znf622, Cytoplasmic 60S subunit biogenesis factor ZNF622 in Danio rerio

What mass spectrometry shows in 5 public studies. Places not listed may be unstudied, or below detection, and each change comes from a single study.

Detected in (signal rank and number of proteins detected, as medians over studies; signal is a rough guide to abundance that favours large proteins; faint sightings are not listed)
liver  no. 1900 of 5200 (1 study)
PAC2 cells  no. 2500 of 6400 (1 study)
embryo  no. 3200 of 5700 (2 studies, 2100 to 4300)
larval trunk  no. 4300 of 6800 (1 study)